# Escherichia coli Uncharacterized protein YibT (yibT)

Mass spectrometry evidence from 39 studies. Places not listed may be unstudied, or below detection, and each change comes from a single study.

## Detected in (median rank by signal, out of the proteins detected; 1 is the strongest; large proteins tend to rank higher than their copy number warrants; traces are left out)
* cultured cells (Escherichia coli with Escherichia phage hildybeyeler): rank 600 of 2400 (1 study)
* cultured cells: rank 860 of 1900 (35 studies, middle half 610 to 1100)
* cultured cells (Escherichia coli with Eggerthella lenta): rank 740 of 1300 (1 study)
* cultured cells (Escherichia coli with Piromyces finnis): rank 990 of 1600 (1 study)

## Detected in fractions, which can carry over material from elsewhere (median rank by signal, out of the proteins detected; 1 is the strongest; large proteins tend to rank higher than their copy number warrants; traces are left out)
* cultured cells, insoluble fraction: rank 490 of 2100 (1 study)

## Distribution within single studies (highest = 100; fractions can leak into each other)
* fractions of cultured cells: Tris/Triton X-100-soluble fraction 100

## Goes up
* Escherichia coli ATCC 25922 grown to early stationary phase in Mueller-Hinton broth | nitroxoline-resistant mutant M1 vs wild type | 1.7x (n=4)
* Escherichia coli K-12 MG1655 cultures | lon E240K suppressor vs rnpA49 parent, both at 30 C | 1.6x (n=2)
* Escherichia coli BW25113 cells grown in Mueller Hinton broth, exponential phase | tolC ybjP double deletion vs wild type, exponential phase | 3.4x (n=3)
* soluble fraction of E. coli delta metC cells grown in minimal medium to stationary phase | Resc4 expression vs natural metC expression | quantified only in Resc4 soluble (n=3)
* human SNU-C5 colorectal cancer cells | EPEC-1 infection (2 h) vs uninfected | 23x (n=2)
* human SNU-C5 colorectal cancer cells | EPEC-2 infection (2 h) vs uninfected | 18x (n=2)
* human SNU-C5 colorectal cancer cells | EPEC-1 TirAA infection (2 h) vs uninfected | 25x (n=2)

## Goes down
* Escherichia coli MG1655 cells grown in LB | dnaKJ deletion vs wild type | 2.9x (n=2)
* Escherichia coli ATCC 25922 grown to early stationary phase in Mueller-Hinton broth | nitroxoline-resistant mutant M7 vs wild type | 2.2x (n=4)
* Escherichia coli K-12 MG1655 cultures | 5x rnpA49 amplification vs rnpA49 parent, both at 40 C | 1.4x (n=2)
* engineered formatotrophic Escherichia coli K4 strains carrying the mevalonate pathway plasmid | K4M* strain vs K4e parental strain, during mevalonate production | 2.5x (n=4)
* engineered formatotrophic Escherichia coli K4 strains carrying the mevalonate pathway plasmid | evolved K4Me1 vs K4e parental strain, during mevalonate production | 2.1x (n=4)
* engineered formatotrophic Escherichia coli K4 strains carrying the mevalonate pathway plasmid | evolved K4Me2 vs K4e parental strain, during mevalonate production | 4.8x (n=4)
* Escherichia coli BW25113 cells grown in M9 minimal medium | glucose plus casamino acids vs glucose only, argR deletion | 1.7x (n=3)
* Escherichia coli BLR(DE3) cells grown in Luria Bertani broth | stationary phase (22 h) vs exponential phase (3 h) | 2.1x (n=5)

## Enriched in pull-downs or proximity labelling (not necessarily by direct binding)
* soluble lysate of Escherichia coli on Ni-NTA columns | Resc4 pull-down vs column without bait | quantified only in Resc4 bait (n=2)

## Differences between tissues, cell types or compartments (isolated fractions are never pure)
* Escherichia coli K-12 MG1655 cells grown in LB to early stationary phase | Tris/Triton X-100-soluble fraction vs Tris-soluble fraction | quantified only in Triton-soluble (n=3)